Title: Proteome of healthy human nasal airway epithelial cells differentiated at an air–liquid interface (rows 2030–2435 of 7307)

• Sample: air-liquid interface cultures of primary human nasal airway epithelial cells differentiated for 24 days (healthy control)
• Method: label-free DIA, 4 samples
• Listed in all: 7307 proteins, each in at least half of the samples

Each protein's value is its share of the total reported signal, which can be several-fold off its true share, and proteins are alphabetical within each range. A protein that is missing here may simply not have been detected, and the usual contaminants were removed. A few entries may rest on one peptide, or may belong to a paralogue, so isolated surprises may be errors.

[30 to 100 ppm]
• AAMDC
• ABCB7
• ABCE1
• ABCF1
• ABCF2
• ACBD3
• ACOX1
• ADAM17
• ADGRF1
• ADPRS
• AGK
• AGO2
• AGRN
• AGTRAP
• AK8
• ALAD
• ALDH1L1
• AMPD3
• ANKRD35
• ANKS1A
• ANKZF1
• ANO6
• ANPEP
• ANXA8
• AP1S1
• AP2A2
• AQP3
• ARHGEF12
• ARHGEF16
• ARMC10
• ATG16L1
• ATG7
• ATL2
• ATP12A
• B4GALT1
• BCAS2
• BPGM
• BROX
• C7orf57
• CADM4
• CAMK1D
• CARMIL1
• CARS2
• CASP3
• CASP4
• CASP7
• CCDC170
• CCDC88C
• CCNK
• CCS
• CD55
• CFAP45
• CFAP46
• CFAP77
• CFDP1
• CHERP
• CHL1
• CLDN3
• CLIP1
• CLMN
• CLUAP1
• COL17A1
• COL4A1
• COPS2
• COPS6
• COPS8
• CORO2A
• CPNE2
• CPSF1
• CRACDL
• CRYL1
• CSTF1
• CSTF3
• CTDP1
• CTSL
• CYRIB
• D2HGDH
• DARS2
• DCTN4
• DCTPP1
• DDAH2
• DDR1
• DENND2D
• DERL1
• DGUOK
• DHRS3
• DHRS4
• DHRS7B
• DHX30
• DIAPH1
• DKC1
• DNAAF10
• DNAAF3
• DNAAF4
• DNAH11
• DNAI2
• DNAJA3
• DNAJC16
• DOCK7
• DOCK9
• DRG1
• DYDC2
• ECE1
• ECI2
• EIF2A
• EIF2AK2
• EIF2B5
• ELMO3
• ELOVL1
• ENOPH1
• ENOSF1
• EPHA2
• EPN1
• ERBB2
• ERLEC1
• ESRP1
• EXOC1
• EXOC4
• EXOC7
• EXOSC4
• EXOSC6
• FAF2
• FAHD2A
• FAM174A
• FAM98B
• FARP1
• FAT2
• FDFT1
• FECH
• FKBP5
• FLYWCH2
• FOXK1
• FUT6
• FXR2
• GALNT1
• GALNT7
• GET4
• GFM1
• GLG1
• GOLGA2
• GOLGA3
• GOLM2
• GPS1
• GSDMD
• GSTZ1
• GYG1
• GYS1
• H1-2
• H1-3
• HARS1
• HDAC1
• HIP1R
• HLA-DRB1
• HMGCS2
• HS1BP3
• HSD17B8
• HSP90B2P
• HTATIP2
• IBA57
• IFT46
• IFT56
• IMUP
• IPO5
• IPO7
• IRF2BPL
• IRF6
• IRGQ
• ISG15
• ISOC1
• ITPR3
• KAT8
• KCTD12
• KIAA1671
• KLC4
• KLF5
• LAGE3
• LDB1
• LIAT1
• LLGL1
• LNPK
• LPCAT3
• LRATD2
• LRRC18
• LRRC57
• LSM4
• MAGT1
• MAN2B1
• MAP7
• MB
• MBNL1
• MDP1
• MED16
• MFAP1
• MIA2
• MICU1
• MIEN1
• MIX23
• MRE11
• MRPL13
• MRPL15
• MRPL27
• MRPL28
• MRPL30
• MRPL46
• MRPL49
• MRPL9
• MRPS18B
• MRPS2
• MRPS25
• MRPS27
• MRTFB
• MTIF3
• MVB12A
• MYO1E
• NAA50
• NAXD
• NBAS
• NCOA5
• NDRG1
• NDUFA5
• NDUFAF2
• NDUFB9
• NF1
• NIBAN1
• NMT1
• NPC2
• NT5C2
• NUDT4
• OAS2
• OAS3
• ODAD2
• ODAD3
• OSGEP
• OTUD4
• OXA1L
• OXCT1
• PACSIN2
• PACSIN3
• PARP9
• PBXIP1
• PCCA
• PCDH1
• PDS5A
• PEF1
• PELP1
• PEPD
• PFAS
• PGM2L1
• PIP4P1
• PKP1
• PLBD1
• PLCB4
• PLOD3
• PLRG1
• PNPO
• POGLUT3
• POLDIP3
• POLR1C
• POLR2A
• POLR2B
• POLR2E
• PPID
• PPME1
• PPP1R12A
• PPP1R13L
• PPP1R2
• PPP4R1
• PPP5C
• PRKAR1A
• PRKRA
• PSMB3
• PSMB9
• PSMD10
• PSMD5
• PSMF1
• PTGES
• PTK2
• PTK7
• PTMA
• PTPN1
• PTPN11
• PTPRZ1
• PURB
• QNG1
• QTRT1
• RAB11A
• RAB3GAP2
• RAE1
• RALGAPB
• RASAL1
• RBKS
• RBM26
• RBM8A
• RCC1L
• REPS1
• RER1
• RETSAT
• REXO2
• RHBDF1
• RHOT2
• RIC8A
• RNMT
• RP2
• RPA2
• RPRD1B
• RRAS
• RSPH3
• RTCA
• S100A13
• SCO1
• SCRN2
• SDF2
• SDF2L1
• SEC14L2
• SEC23IP
• SEPTIN8
• SETD3
• SF3A2
• SH3BP4
• SKP1
• SLC30A7
• SLC31A1
• SLURP2
• SMAP2
• SMARCA5
• SNRNP40
• SNTB1
• SNTB2
• SNX18
• SNX27
• SORBS2
• SP100
• SPA17
• SPAG1
• SRSF11
• STRAP
• STRIP1
• STUB1
• SUGP2
• SUOX
• SUPT5H
• SURF1
• SYCP1
• SYMPK
• TARS2
• TAX1BP3
• TBCC
• TCEAL1
• TEX10
• THEM6
• THNSL1
• THOP1
• TIMM50
• TMC4
• TMCO1
• TMEM160
• TMEM230
• TMEM263
• TOMM5
• TRA2A
• TRA2B
• TRIM25
• TRIOBP
• TRIP12
• TRMT1L
• TSFM
• TSSC4
• TTC38
• TXNDC12
• TXNRD2
• UBA3
• UBA7
• UBE2K
• UBE2L6
• UBTF
• UBXN6
• UCHL5
• UMPS
• UNC45A
• UPF2
• UPRT
• USP9X
• VANGL1
• VASP
• VIM
• VPS26B
• VPS28
• VPS36
• VPS37C
• WASH3P/WASH2P
• WNK1
• WRNIP1
• XRCC1
• XRN2
• YIF1A
• YIPF5
• YY1
• ZC2HC1A
• ZC3H15
• ZC3H18
• ZFR
• ZMYND10
• ZNF326
• ZNF354C
• ZNF638
• ZW10